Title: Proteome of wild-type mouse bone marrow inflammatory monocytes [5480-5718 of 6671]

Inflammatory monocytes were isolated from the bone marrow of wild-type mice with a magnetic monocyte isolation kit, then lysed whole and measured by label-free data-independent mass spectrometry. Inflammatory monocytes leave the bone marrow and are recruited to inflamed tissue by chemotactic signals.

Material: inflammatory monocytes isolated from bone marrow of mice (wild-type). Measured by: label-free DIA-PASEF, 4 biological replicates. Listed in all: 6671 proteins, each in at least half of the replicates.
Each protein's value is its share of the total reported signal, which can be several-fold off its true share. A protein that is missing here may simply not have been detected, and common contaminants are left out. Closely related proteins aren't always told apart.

symbol	protein	abundance (ppm)	found in
Atp6v0c	V-type proton ATPase 16 kDa proteolipid subunit c	17	4/4
Ppan	Suppressor of SWI4 1 homolog	17	4/4
Ccne1	G1/S-specific cyclin-E1	17	4/4
Shoc2	Leucine-rich repeat protein SHOC-2	17	4/4
Mpi	Mannose-6-phosphate isomerase	17	4/4
Eapp	E2F-associated phosphoprotein	17	4/4
Atg13	Autophagy-related protein 13	17	4/4
Gba2	Non-lysosomal glucosylceramidase	17	4/4
Gatc	Glutamyl-tRNA(Gln) amidotransferase subunit C, mitochondrial	17	4/4
Nupl2	Nucleoporin like 2	17	4/4
Nudt19	Acyl-coenzyme A diphosphatase NUDT19	17	4/4
Mrrf	Ribosome-recycling factor, mitochondrial	17	4/4
Abhd14b	Abhydrolase domain containing 14b	17	4/4
Snx30	Sorting nexin-30	17	4/4
Acad11	Acyl-CoA dehydrogenase family member 11	17	4/4
Fbp1	Fructose-1,6-bisphosphatase 1	17	4/4
Alox12	Polyunsaturated fatty acid lipoxygenase ALOX12	17	4/4
Grb14	Growth factor receptor-bound protein 14	17	4/4
Tcn2	Transcobalamin-2	17	4/4
Ldah	Lipid droplet-associated hydrolase	17	4/4
Lss	Lanosterol synthase	17	3/4
Mtrf1l	Peptide chain release factor 1-like, mitochondrial	17	4/4
Rft1	Man(5)GlcNAc(2)-PP-dolichol translocation protein RFT1	17	4/4
Polr3f	DNA-directed RNA polymerase III subunit RPC6	17	4/4
Dhx34	Probable ATP-dependent RNA helicase DHX34	17	4/4
Lars2	Probable leucine--tRNA ligase, mitochondrial	17	4/4
Atf2	Activating transcription factor 2	17	4/4
Znf655	Zinc finger protein 655	17	4/4
Bcl3	B-cell lymphoma 3 protein homolog	17	4/4
Rassf3	Ras association domain-containing protein 3	17	4/4
Hmgxb4	HMG box domain containing 4	17	3/4
Pex12	Peroxisome assembly protein 12	17	4/4
Pank4	4'-phosphopantetheine phosphatase	17	4/4
Trim35	E3 ubiquitin-protein ligase TRIM35	17	4/4
Prune1	Exopolyphosphatase PRUNE1	17	4/4
Fkbpl	FK506-binding protein-like	17	4/4
Ptprcap	Protein tyrosine phosphatase receptor type C-associated protein	17	4/4
Tln2	Talin-2	17	4/4
Tia1	Cytotoxic granule-associated RNA binding protein 1	17	4/4
Znf654	Zinc finger protein 654	17	4/4
Mcph1	Microcephalin	17	4/4
Decr1	2,4-dienoyl-CoA reductase [(3E)-enoyl-CoA-producing], mitochondrial	17	4/4
Q3TTL0	Uncharacterized protein C3orf38 homolog	17	4/4
Stk11ip	Serine/threonine-protein kinase 11-interacting protein	17	4/4
Wdr6	tRNA (34-2'-O)-methyltransferase regulator WDR6	16	4/4
Qser1	Glutamine and serine-rich protein 1	16	4/4
Csf2rb	Cytokine receptor common subunit beta	16	4/4
Mrm1	rRNA methyltransferase 1, mitochondrial	16	4/4
Slc33a1	Acetyl-coenzyme A transporter 1	16	4/4
Ints5	Integrator complex subunit 5	16	4/4
Irag2	Inositol 1,4,5-triphosphate receptor associated 2	16	4/4
Erg28	Ergosterol biosynthetic protein 28 homolog	16	4/4
Znf768	Zinc finger protein 768	16	4/4
Samtor	S-adenosylmethionine sensor upstream of mTORC1	16	4/4
Taf10	Transcription initiation factor TFIID subunit 10	16	4/4
Lxn	Latexin	16	4/4
Grk5	G protein-coupled receptor kinase 5	16	4/4
Kmt2c	Histone-lysine N-methyltransferase 2C	16	4/4
Slc4a2	Anion exchange protein	16	4/4
Tasor	Protein TASOR	16	4/4
Fip1l1	Pre-mRNA 3'-end-processing factor FIP1	16	4/4
Ly86	Lymphocyte antigen 86	16	4/4
Rad17	Cell cycle checkpoint protein RAD17	16	4/4
Epc2	Enhancer of polycomb homolog 2	16	4/4
Znf385a	Zinc finger protein 385A	16	4/4
Fut11	GDP-fucose protein O-fucosyltransferase 4	16	4/4
Rnd3	Rho-related GTP-binding protein RhoE	16	4/4
Eri3	ERI1 exoribonuclease 3	16	4/4
Ift22	Intraflagellar transport protein 22 homolog	16	4/4
Ptar1	Protein prenyltransferase alpha subunit repeat containing 1	16	4/4
Nsdhl	Sterol-4-alpha-carboxylate 3-dehydrogenase, decarboxylating	16	4/4
Rnf167	E3 ubiquitin-protein ligase RNF167	16	4/4
Fosl2	Fos-related antigen 2	16	4/4
Cept1	Choline/ethanolaminephosphotransferase 1	16	4/4
Ubac2	Ubiquitin-associated domain-containing protein 2	16	4/4
Rin2	Ras and Rab interactor 2	16	4/4
Nras	GTPase NRas	16	4/4
Stard7	StAR-related lipid transfer protein 7, mitochondrial	16	4/4
Zmat5	Zinc finger matrin-type protein 5	16	4/4
Vps52	Vacuolar protein sorting-associated protein 52 homolog	16	4/4
Guk1	Guanylate kinase	16	4/4
Abl2	Tyrosine-protein kinase	16	4/4
Naa40	N-alpha-acetyltransferase 40	16	4/4
Fzr1	Fizzy-related protein homolog	16	4/4
Lrrc9	Leucine-rich repeat-containing protein 9	16	4/4
Utp14b	U3 small nucleolar RNA-associated protein 14 homolog B	16	4/4
Clspn	Claspin	16	4/4
Cst7	Cystatin-F	16	4/4
Rab38	Ras-related protein Rab-38	16	4/4
Ints10	Integrator complex subunit 10	16	4/4
Uck1	Uridine-cytidine kinase 1	16	4/4
Kiaa0319l	Dyslexia-associated protein KIAA0319-like protein	16	4/4
Angel2	Protein angel homolog 2	16	4/4
Pea15	Astrocytic phosphoprotein PEA-15	16	4/4
Bsdc1	BSD domain-containing protein 1	16	4/4
Cbr3	Carbonyl reductase [NADPH] 3	16	4/4
Homer1	Homer protein homolog 1	16	4/4
Tbca	Tubulin-specific chaperone A	16	4/4
Parp12	Protein mono-ADP-ribosyltransferase PARP12	16	4/4
Mdm1	Nuclear protein MDM1	16	4/4
B3galt4	Beta-1,3-galactosyltransferase 4	16	4/4
Emc4	ER membrane protein complex subunit 4	16	4/4
Kbtbd11	Kelch repeat and BTB domain-containing protein 11	16	4/4
Cdc37l1	Hsp90 co-chaperone Cdc37-like 1	16	4/4
Orc2	Origin recognition complex subunit 2	16	4/4
Pias1	E3 SUMO-protein ligase PIAS1	16	4/4
Tyw5	tRNA wybutosine-synthesizing protein 5	16	4/4
Mbip	MAP3K12-binding inhibitory protein 1	16	4/4
Dhrs7b	Dehydrogenase/reductase SDR family member 7B	16	4/4
Syngr2	Synaptogyrin-2	16	4/4
Tent2	Poly(A) RNA polymerase GLD2	16	4/4
Nudt22	Uridine diphosphate glucose pyrophosphatase NUDT22	16	4/4
Nmd3	60S ribosomal export protein NMD3	16	4/4
Taf2	Transcription initiation factor TFIID subunit 2	16	4/4
Rcl1	RNA 3'-terminal phosphate cyclase-like protein	16	4/4
Mmtag2	Multiple myeloma tumor-associated protein 2 homolog	16	4/4
Ubac1	Ubiquitin-associated domain-containing protein 1	16	4/4
Dvl2	Segment polarity protein dishevelled homolog DVL-2	16	4/4
Fkbp10	Peptidyl-prolyl cis-trans isomerase FKBP10	16	4/4
Wdr20	WD repeat domain 20	16	4/4
Bloc1s3	Biogenesis of lysosome-related organelles complex 1 subunit 3	16	4/4
Nosip	Nitric oxide synthase-interacting protein	16	4/4
Rpf1	Ribosome production factor 1	16	4/4
Tecpr1	Tectonin beta-propeller repeat-containing protein 1	16	4/4
Igsf8	Immunoglobulin superfamily member 8	16	4/4
Itga8	Integrin alpha-8	16	4/4
Cisd3	CDGSH iron-sulfur domain-containing protein 3, mitochondrial	16	4/4
Ints6l	Integrator complex subunit 6-like	16	4/4
Sec61g	Protein transport protein Sec61 subunit gamma	16	4/4
Sell	L-selectin	16	4/4
Polr1d	DNA-directed RNA polymerases I and III subunit RPAC2	16	4/4
Selenos	Selenoprotein S	16	4/4
Rmdn3	Regulator of microtubule dynamics protein 3	16	4/4
Gnl3l	Guanine nucleotide-binding protein-like 3-like protein	16	4/4
Srek1	Splicing regulatory glutamine/lysine-rich protein 1	16	4/4
Ip6k1	Inositol hexakisphosphate kinase 1	16	4/4
Cenpf	Centromere protein F	16	4/4
Mrps10	28S ribosomal protein S10, mitochondrial	16	4/4
Abcd2	ATP-binding cassette sub-family D member 2	16	4/4
Rabif	Guanine nucleotide exchange factor MSS4	16	3/4
Ube2b	Ubiquitin-conjugating enzyme E2 B	16	4/4
Pip4k2b	Phosphatidylinositol 5-phosphate 4-kinase type-2 beta	16	4/4
Crtap	Cartilage-associated protein	16	4/4
Ddx54	ATP-dependent RNA helicase DDX54	16	4/4
Alg8	Dolichyl pyrophosphate Glc1Man9GlcNAc2 alpha-1,3-glucosyltransferase	16	4/4
Zcchc7	Zinc finger CCHC domain-containing protein 7	16	4/4
Grap2	GRB2-related adaptor protein 2	16	4/4
Tab2	TGF-beta-activated kinase 1 and MAP3K7-binding protein 2	16	4/4
Fnbp4	Formin-binding protein 4	16	4/4
Znf281	Zinc finger protein 281	16	3/4
Q8VE95	UPF0598 protein C8orf82 homolog	16	4/4
Mrm3	rRNA methyltransferase 3, mitochondrial	16	4/4
Zbtb24	Zinc finger and BTB domain-containing protein 24	16	3/4
Fbxo5	F-box only protein 5	16	4/4
Gla	Alpha-galactosidase A	16	4/4
Inpp5a	Inositol polyphosphate-5-phosphatase A	16	4/4
Alkbh8	tRNA (carboxymethyluridine(34)-5-O)-methyltransferase ALKBH8	16	4/4
Neil3	Endonuclease 8-like 3	16	4/4
Vps54	Vacuolar protein sorting-associated protein 54	16	4/4
Obi1	ORC ubiquitin ligase 1	16	4/4
Abt1	Activator of basal transcription 1	16	4/4
Pex1	Peroxisomal ATPase PEX1	16	4/4
Clcn3	H(+)/Cl(-) exchange transporter 3	16	4/4
Ess2	Splicing factor ESS-2 homolog	16	4/4
Rexo1	RNA exonuclease 1 homolog	16	4/4
Pacs2	Phosphofurin acidic cluster sorting protein 2	16	4/4
Nedd9	Enhancer of filamentation 1	16	4/4
Map1lc3b	Microtubule-associated protein 1 light chain 3 beta	16	4/4
Tesk2	Dual specificity testis-specific protein kinase 2	16	4/4
Cbx8	Chromobox protein homolog 8	16	4/4
Arrdc1	Arrestin domain-containing protein 1	16	4/4
Septin8	Septin-8	16	4/4
Fkbp7	Peptidyl-prolyl cis-trans isomerase FKBP7	16	4/4
Ttc14	Tetratricopeptide repeat protein 14	16	4/4
Prkcq	Protein kinase C theta type	16	4/4
Camsap1	Calmodulin-regulated spectrin-associated protein 1	16	4/4
Zdhhc20	Palmitoyltransferase ZDHHC20	16	4/4
Mmp9	Matrix metalloproteinase-9	16	4/4
Plpp5	Phospholipid phosphatase 5	16	4/4
Gatad1	GATA zinc finger domain-containing protein 1	16	4/4
Llgl1	Lethal(2) giant larvae protein homolog 1	16	4/4
Setd1b	Histone-lysine N-methyltransferase SETD1B	16	4/4
Fdx2	Ferredoxin-2, mitochondrial	15	4/4
Dmac2l	ATP synthase subunit s, mitochondrial	15	4/4
Phip	PH-interacting protein	15	4/4
Eps8	Epidermal growth factor receptor kinase substrate 8	15	4/4
Fundc2	FUN14 domain-containing protein 2	15	4/4
Dnajb4	DnaJ homolog subfamily B member 4	15	4/4
Q9CQ90	Uncharacterized protein C9orf85 homolog	15	4/4
Zcchc4	rRNA N(6)-adenosine-methyltransferase ZCCHC4	15	4/4
Mier3	Mesoderm induction early response protein 3	15	4/4
Sinhcaf	SIN3-HDAC complex-associated factor	15	4/4
Pag1	Phosphoprotein associated with glycosphingolipid-enriched microdomains 1	15	4/4
Lrrc14	Leucine-rich repeat-containing protein 14	15	4/4
Ift140	Intraflagellar transport protein 140 homolog	15	4/4
Ttc4	Tetratricopeptide repeat protein 4	15	4/4
Orc6	Origin recognition complex subunit 6	15	4/4
Taf1c	TATA box-binding protein-associated factor RNA polymerase I subunit C	15	3/4
Fcsk	L-fucose kinase	15	4/4
Rere	Arginine-glutamic acid dipeptide repeats protein	15	4/4
Cuta	Protein CutA	15	4/4
Nxpe4	NXPE family member 4	15	4/4
Serinc3	Serine incorporator 3	15	4/4
Akap11	A kinase (PRKA) anchor protein 11	15	4/4
Psen1	Presenilin-1	15	4/4
Pou2f2	POU domain, class 2, transcription factor 2	15	4/4
Znf271	Zinc finger protein 271	15	4/4
Hdac8	Histone deacetylase 8	15	4/4
Tmem106b	Transmembrane protein 106B	15	4/4
Tnnt3	Troponin T, fast skeletal muscle	15	4/4
Itpk1	Inositol-tetrakisphosphate 1-kinase	15	4/4
Mettl14	N(6)-adenosine-methyltransferase non-catalytic subunit METTL14	15	4/4
Trpc4ap	Short transient receptor potential channel 4-associated protein	15	4/4
Sos2	Son of sevenless homolog 2	15	4/4
Gpat4	Glycerol-3-phosphate acyltransferase 4	15	4/4
Gnpnat1	Glucosamine 6-phosphate N-acetyltransferase	15	4/4
Deptor	DEP domain-containing mTOR-interacting protein	15	4/4
Xxylt1	Xyloside xylosyltransferase 1	15	4/4
Slain2	SLAIN motif-containing protein 2	15	4/4
Zfp512b	Zinc finger protein 512B	15	4/4
Eef1akmt1	EEF1A lysine methyltransferase 1	15	4/4
Lman2l	VIP36-like protein	15	4/4
Creld1	Protein disulfide isomerase Creld1	15	4/4
Rfx5	DNA-binding protein Rfx5	15	4/4
Mettl2	tRNA N(3)-cytidine methyltransferase METTL2	15	4/4
Dph5	Diphthine methyl ester synthase	15	4/4
Asap2	Arf-GAP with SH3 domain, ANK repeat and PH domain-containing protein 2	15	4/4
Flvcr1	Choline/ethanolamine transporter FLVCR1	15	4/4
Nopchap1	NOP protein chaperone 1	15	4/4
Msi2	RNA-binding protein Musashi homolog 2	15	4/4
Sugp1	SURP and G-patch domain-containing protein 1	15	4/4
Cd82	CD82 antigen	15	4/4
Arhgap11a	Rho GTPase-activating protein 11A	15	4/4
Snx7	Sorting nexin-7	15	4/4
Smyd3	Histone-lysine N-methyltransferase SMYD3	15	4/4
Vkorc1	Vitamin K epoxide reductase complex subunit 1	15	4/4
Gramd1b	Protein Aster-B	15	4/4
Mien1	Migration and invasion enhancer 1	15	4/4
Ifrd2	Interferon-related developmental regulator 2	15	4/4